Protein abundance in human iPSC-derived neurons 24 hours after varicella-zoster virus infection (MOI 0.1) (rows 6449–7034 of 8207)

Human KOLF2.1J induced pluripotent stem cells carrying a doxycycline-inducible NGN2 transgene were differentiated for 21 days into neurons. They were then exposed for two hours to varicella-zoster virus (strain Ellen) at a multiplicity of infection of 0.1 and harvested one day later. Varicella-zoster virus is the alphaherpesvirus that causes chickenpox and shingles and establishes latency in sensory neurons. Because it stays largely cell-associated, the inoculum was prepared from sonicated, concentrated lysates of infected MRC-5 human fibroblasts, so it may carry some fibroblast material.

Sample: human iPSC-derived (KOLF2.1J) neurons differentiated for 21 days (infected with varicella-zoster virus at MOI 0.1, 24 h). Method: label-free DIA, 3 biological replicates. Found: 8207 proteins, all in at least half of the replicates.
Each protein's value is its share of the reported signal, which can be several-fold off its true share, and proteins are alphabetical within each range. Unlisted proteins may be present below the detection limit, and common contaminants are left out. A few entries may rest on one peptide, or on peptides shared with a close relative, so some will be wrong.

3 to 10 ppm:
gene,organism
AATF,Homo sapiens
ABCA2,Homo sapiens
ABCA5,Homo sapiens
ABHD17A,Homo sapiens
ABHD4,Homo sapiens
ACTR5,Homo sapiens
ADAM12,Homo sapiens
ADGRB1,Homo sapiens
AFG1L,Homo sapiens
ALG13,Homo sapiens
ALKBH7,Homo sapiens
ALPL,Homo sapiens
AMMECR1L,Homo sapiens
ANAPC10,Homo sapiens
ANGEL2,Homo sapiens
AQP11,Homo sapiens
AREL1,Homo sapiens
ARHGEF1,Homo sapiens
ASB1,Homo sapiens
ATP6V1E2,Homo sapiens
B3GLCT,Homo sapiens
B4GALNT4,Homo sapiens
BBS9,Homo sapiens
BCLAF3,Homo sapiens
BEND5,Homo sapiens
BIVM,Homo sapiens
BORCS6,Homo sapiens
BRF1,Homo sapiens
BRINP1,Homo sapiens
BRPF1,Homo sapiens
BRWD3,Homo sapiens
BTBD1/BTBD2,Homo sapiens
BTBD9,Homo sapiens
BTD,Homo sapiens
C3orf33,Homo sapiens
CACNB4,Homo sapiens
CANT1,Homo sapiens
CARD8,Homo sapiens
CARMIL1,Homo sapiens
CASD1,Homo sapiens
CASP5,Homo sapiens
CCDC177,Homo sapiens
CCNE1,Homo sapiens
CCT6B,Homo sapiens
CDK1,Homo sapiens
CDK13,Homo sapiens
CDKN1B,Homo sapiens
CECR2,Homo sapiens
CEP152,Homo sapiens
CERK,Homo sapiens
CHCHD7,Homo sapiens
CHD5,Homo sapiens
CHD6,Homo sapiens
CHD9,Homo sapiens
CHPF,Homo sapiens
CHRNB4,Homo sapiens
CHST8,Homo sapiens
CIC,Homo sapiens
CLIP4,Homo sapiens
CLK1,Homo sapiens
CLK3,Homo sapiens
CMTM3,Homo sapiens
CNEP1R1,Homo sapiens
CNOT8,Homo sapiens
COA6,Homo sapiens
COL6A2,Homo sapiens
COMMD1,Homo sapiens
COQ10B,Homo sapiens
CRELD2,Homo sapiens
CRIM1,Homo sapiens
CROT,Homo sapiens
CRTC3,Homo sapiens
CSDC2,Homo sapiens
CTDSPL2,Homo sapiens
CTU1,Homo sapiens
CUSTOS,Homo sapiens
CXorf38,Homo sapiens
DAB1,Homo sapiens
DACH2,Homo sapiens
DCAF15,Homo sapiens
DCHS1,Homo sapiens
DDA1,Homo sapiens
DDX28,Homo sapiens
DDX51,Homo sapiens
DENND6B,Homo sapiens
DHRSX,Homo sapiens
DHX34,Homo sapiens
DLGAP3,Homo sapiens
DNAJB14,Homo sapiens
DNAJC21,Homo sapiens
DNMBP,Homo sapiens
DPY19L1,Homo sapiens
DSG2,Homo sapiens
DUS3L,Homo sapiens
DUSP22,Homo sapiens
DZIP3,Homo sapiens
EDRF1,Homo sapiens
EEF1AKMT2,Homo sapiens
EFNA5,Homo sapiens
EIF2AK3,Homo sapiens
ELAC1,Homo sapiens
EP300,Homo sapiens
EPG5,Homo sapiens
EPHA2,Homo sapiens
ERAL1,Homo sapiens
ERCC6,Homo sapiens
ERO1B,Homo sapiens
ESF1,Homo sapiens
FAM107B,Homo sapiens
FAM131B,Homo sapiens
FAM13C,Homo sapiens
FAM168A,Homo sapiens
FAM32A,Homo sapiens
FAM3A,Homo sapiens
FBLIM1,Homo sapiens
FBXL17,Homo sapiens
FBXL4,Homo sapiens
FBXO4,Homo sapiens
FBXO9,Homo sapiens
FBXW5,Homo sapiens
FGFR1/FGFR3/FGFR4/…,Homo sapiens
FHDC1,Homo sapiens
FIZ1,Homo sapiens
FRMPD4,Homo sapiens
GALK2,Homo sapiens
GARRE1,Homo sapiens
GCC1,Homo sapiens
GCFC2,Homo sapiens
gE,Varicella-zoster virus
GGA2,Homo sapiens
GID8,Homo sapiens
GOLGA5,Homo sapiens
GOLM1,Homo sapiens
GPAM,Homo sapiens
GPATCH1,Homo sapiens
GREB1L,Homo sapiens
GSE1,Homo sapiens
GTDC1,Homo sapiens
HACD2,Homo sapiens
HELB,Homo sapiens
HELZ2,Homo sapiens
HEMK2,Homo sapiens
HGFAC,Homo sapiens
HIGD1C/HIGD1A,Homo sapiens
HOMEZ,Homo sapiens
HSD11B1L,Homo sapiens
HYAL2,Homo sapiens
HYCC1,Homo sapiens
IFFO2/IFFO1,Homo sapiens
IFT56,Homo sapiens
IMMP2L,Homo sapiens
IQCB1,Homo sapiens
IQSEC2,Homo sapiens
IQSEC3,Homo sapiens
ITGB1BP1,Homo sapiens
JTB,Homo sapiens
KAT8,Homo sapiens
KCNA6,Homo sapiens
KCTD15,Homo sapiens
KCTD2,Homo sapiens
KCTD9,Homo sapiens
KDM3A,Homo sapiens
KDM5A,Homo sapiens
KDM8,Homo sapiens
KIAA1549L,Homo sapiens
KIN,Homo sapiens
KLHL12,Homo sapiens
KLHL7,Homo sapiens
KMT5C,Homo sapiens
KPTN,Homo sapiens
KRIT1,Homo sapiens
LENG8,Homo sapiens
LIG1,Homo sapiens
LIX1L,Homo sapiens
LLPH,Homo sapiens
LMBRD1,Homo sapiens
LRRC24,Homo sapiens
LSM10,Homo sapiens
LSM11,Homo sapiens
LYRM2,Homo sapiens
MACIR,Homo sapiens
MAD2L1BP,Homo sapiens
MAOB,Homo sapiens
MAP7,Homo sapiens
MARCHF11,Homo sapiens
MATCAP1,Homo sapiens
MBTD1,Homo sapiens
MCF2L2,Homo sapiens
MCUR1,Homo sapiens
MED6,Homo sapiens
MFSD5,Homo sapiens
MGAT4B,Homo sapiens
MGMT,Homo sapiens
MIF4GD,Homo sapiens
MIGA2,Homo sapiens
MMADHC,Homo sapiens
MOV10,Homo sapiens
MPHOSPH6,Homo sapiens
MRPS18C,Homo sapiens
MTERF3,Homo sapiens
MTERF4,Homo sapiens
MTFMT,Homo sapiens
MTHFS,Homo sapiens
MTMR8,Homo sapiens
MTSS1,Homo sapiens
MTUS2,Homo sapiens
MYO16,Homo sapiens
MYO7B/MYO7A,Homo sapiens
MYOF,Homo sapiens
N4BP2,Homo sapiens
N4BP3,Homo sapiens
NAAA,Homo sapiens
NAB2,Homo sapiens
NATD1,Homo sapiens
NCAPD2,Homo sapiens
NEIL2,Homo sapiens
NFAT5,Homo sapiens
NHERF1,Homo sapiens
NLGN1,Homo sapiens
NLGN4Y,Homo sapiens
NLRX1,Homo sapiens
NOA1,Homo sapiens
NOL7,Homo sapiens
NOM1,Homo sapiens
NRDE2,Homo sapiens
NVL,Homo sapiens
NYAP2,Homo sapiens
OGFRL1,Homo sapiens
ORC2,Homo sapiens
ORMDL1,Homo sapiens
PAG1,Homo sapiens
PALS1,Homo sapiens
PAQR4,Homo sapiens
PARP16,Homo sapiens
PAWR,Homo sapiens
PCBD1,Homo sapiens
PCDHB11,Homo sapiens
PCDHGC4,Homo sapiens
PCNX3,Homo sapiens
PDSS2,Homo sapiens
PDZD4,Homo sapiens
PET100,Homo sapiens
PEX6,Homo sapiens
PGPEP1,Homo sapiens
PHF8,Homo sapiens
PHOSPHO2,Homo sapiens
PIGM,Homo sapiens
PIGQ,Homo sapiens
PKN2,Homo sapiens
PKP4,Homo sapiens
PLEKHB2,Homo sapiens
PLEKHG5,Homo sapiens
PLEKHO2,Homo sapiens
PLXNC1,Homo sapiens
PMS1,Homo sapiens
PNMA8A,Homo sapiens
POGK,Homo sapiens
POLR2D,Homo sapiens
POSTN,Homo sapiens
POT1,Homo sapiens
PPEF1,Homo sapiens
PPP1R12B,Homo sapiens
PPP1R14A,Homo sapiens
PRKRIP1,Homo sapiens
PRODH,Homo sapiens
PRPS2,Homo sapiens
PRRT3,Homo sapiens
PRSS12,Homo sapiens
PSEN1,Homo sapiens
PSME3IP1,Homo sapiens
PTPDC1,Homo sapiens
PTPN21,Homo sapiens
PWWP3A,Homo sapiens
QPCTL,Homo sapiens
R3HDM1,Homo sapiens
RAB3IL1,Homo sapiens
RAB40B/RAB40C,Homo sapiens
RAD1,Homo sapiens
RAD17,Homo sapiens
RALGDS,Homo sapiens
RBM7,Homo sapiens
RCOR1,Homo sapiens
REPIN1,Homo sapiens
RGP1,Homo sapiens
RGS6,Homo sapiens
RHOG,Homo sapiens
RIN2,Homo sapiens
RNASEH2C,Homo sapiens
RNF121/RNF175,Homo sapiens
RNF152,Homo sapiens
RP9,Homo sapiens
RPP21,Homo sapiens
RPP25L,Homo sapiens
RPS6KA6,Homo sapiens
RTKN,Homo sapiens
RTN4R,Homo sapiens
RUNDC1,Homo sapiens
RUSC1,Homo sapiens
RYBP,Homo sapiens
SAC3D1,Homo sapiens
SAMD11,Homo sapiens
SCUBE3,Homo sapiens
SELENON,Homo sapiens
SEMA6C,Homo sapiens
SENP7,Homo sapiens
SEPSECS,Homo sapiens
SETD2,Homo sapiens
SF3B5,Homo sapiens
SGCE,Homo sapiens
SGSH,Homo sapiens
SGSM1,Homo sapiens
SHANK3,Homo sapiens
SIAH1,Homo sapiens
SIM1,Homo sapiens
SIPA1,Homo sapiens
SLC11A2,Homo sapiens
SLC16A14,Homo sapiens
SLC25A42,Homo sapiens
SLC26A6,Homo sapiens
SLC30A5,Homo sapiens
SLC36A4,Homo sapiens
SLC37A1,Homo sapiens
SLC39A14,Homo sapiens
SLC39A3,Homo sapiens
SLC43A2,Homo sapiens
SLC4A10,Homo sapiens
SLC4A3,Homo sapiens
SLCO3A1,Homo sapiens
SLFN5,Homo sapiens
SLITRK3,Homo sapiens
SLITRK4,Homo sapiens
SLU7,Homo sapiens
SMC2,Homo sapiens
SMG7,Homo sapiens
SNTA1,Homo sapiens
SNX13,Homo sapiens
SNX8,Homo sapiens
SPARC,Homo sapiens
SPATA2,Homo sapiens
SPATA33,Homo sapiens
SPIRE2,Homo sapiens
SPRED2,Homo sapiens
SPRED3,Homo sapiens
SRRM4,Homo sapiens
SRXN1,Homo sapiens
SS18L1,Homo sapiens
STAT5A,Homo sapiens
STC1,Homo sapiens
STIM2,Homo sapiens
STIMATE,Homo sapiens
SULT1A2/SULT1A1,Homo sapiens
SUPT20H,Homo sapiens
SVIP,Homo sapiens
SYPL1,Homo sapiens
TACC1,Homo sapiens
TADA3,Homo sapiens
TAF5L,Homo sapiens
TAF7,Homo sapiens
TASOR,Homo sapiens
TBC1D1,Homo sapiens
TBC1D2B,Homo sapiens
TBC1D8,Homo sapiens
TCEAL3,Homo sapiens
TCEAL4,Homo sapiens
TDRD3,Homo sapiens
TDRD7,Homo sapiens
TENT4B,Homo sapiens
TGS1,Homo sapiens
TH,Homo sapiens
TIMM10B,Homo sapiens
TIMM8A,Homo sapiens
TIMP1,Homo sapiens
TIMP3,Homo sapiens
TLNRD1,Homo sapiens
TMEM130,Homo sapiens
TMEM135,Homo sapiens
TMEM145,Homo sapiens
TMEM161B,Homo sapiens
TMEM38A,Homo sapiens
TMF1,Homo sapiens
TMUB1,Homo sapiens
TNK2,Homo sapiens
TNKS,Homo sapiens
TOP2A,Homo sapiens
TOPBP1,Homo sapiens
TOR3A,Homo sapiens
TRIM4,Homo sapiens
TRMT61B,Homo sapiens
TRPC4AP,Homo sapiens
TRPM4,Homo sapiens
TSC22D4,Homo sapiens
TTC3,Homo sapiens
TTC39A,Homo sapiens
TTC4,Homo sapiens
TULP4,Homo sapiens
TXNL4B,Homo sapiens
UBE2E3,Homo sapiens
UBE2T,Homo sapiens
UEVLD,Homo sapiens
ULK2,Homo sapiens
USB1,Homo sapiens
USP20,Homo sapiens
USP27X,Homo sapiens
USP3,Homo sapiens
UTP11,Homo sapiens
VCPKMT,Homo sapiens
VPS13B,Homo sapiens
VPS37D,Homo sapiens
WAC,Homo sapiens
WDR25,Homo sapiens
WDR59,Homo sapiens
WDR74,Homo sapiens
WHR1,Homo sapiens
YEATS2,Homo sapiens
YOD1,Homo sapiens
YPEL5,Homo sapiens
ZDHHC13,Homo sapiens
ZDHHC18,Homo sapiens
ZFP91,Homo sapiens
ZFTA,Homo sapiens
ZFYVE26,Homo sapiens
ZHX1,Homo sapiens
ZKSCAN1,Homo sapiens
ZMYND11,Homo sapiens
ZNF24,Homo sapiens
ZNF292,Homo sapiens
ZNF358,Homo sapiens
ZNF414,Homo sapiens
ZNF687,Homo sapiens
ZNF800,Homo sapiens
ZNFX1,Homo sapiens

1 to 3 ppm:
- ABCA7
- ADPRM
- AHNAK
- ALKBH1
- ALKBH8
- ANKRD27
- ANKRD52
- APBB3
- ARNT2
- ASNSD1
- BICD2
- BLTP2
- BNIP3
- BRD9
- BRPF3
- C15orf40
- C19orf47
- C6orf47
- CCDC120
- CCDC97
- CDH8
- CDK19/CDK8
- CDK5RAP1
- CDKN2D
- CHST11
- CIZ1
- CNOT6L
- COL4A5/COL4A1
- CRYBG3
- CYP46A1
- DCAF16
- DCUN1D4
- DDX31
- DENND11
- DENND6A
- DGCR8
- DNAJB7
- DNAJC27
- DNAJC28
- DSTYK
- DUSP11
- DYNC2LI1
- ELP4
- ENOX1
- EPB41L4A
- ERBIN
- EZH2
- FAM185A
- FBXL12
- FHIP2B
- GCC2
- GNAT3
- GOLPH3L
- GPALPP1
- GPC4
- GPRIN2
- HEXD
- HLA-C
- HPCA
- IFRD1
- IFT172
- IMPACT
- ING5
- ITPR1
- KAT5
- KATNBL1
- KDM2A
- KLHDC3
- KLHL25
- KNOP1
- KRI1
- L3MBTL3
- LGI1
- LINGO2
- LRRC73
- LRRN1
- MBTPS2
- MFSD6
- MTM1
- NFYA
- NRG1
- NSUN6
- PBXIP1
- PCDHGA10
- PEX10
- PGGT1B
- PIGL
- PIGX
- PLCD3
- PLD6
- PLEKHG2
- PM20D2
- POLI
- PPP1R13B
- PPP4R3B
- PPP4R4
- PRADC1
- PRMT9
- PTPN13
- PTPN3
- PTPRR
- PXMP2
- RAC2
- RCBTB1
- RFX1
- RGS7BP
- RNF139
- RNF146
- ROS1
- SCG5
- SCGN
- SELENOS
- SH3BP2
- SH3RF3
- SHMT1
- SLAIN1
- SLC44A1
- SMC4
- SNAPIN
- SNX25
- ST3GAL1
- ST8SIA2
- STEEP1
- SUCO
- TATDN2
- TIGD1
- TMBIM6
- TMEM151A
- TMEM179
- TMEM50B
- TMEM74
- TNFAIP1
- TNFRSF11B
- TNIP1
- TNRC6C
- TOMM7
- TRIM25
- TRIM62
- TRIP11
- TRIT1
- TSR3
- TUT1
- UBE3D
- UVRAG
- VASH2
- WDR17
- YIPF1
- ZBED1
- ZBTB16
- ZBTB33
- ZDHHC9
- ZFAND5
- ZNF280C
- ZNF737
- ZNF791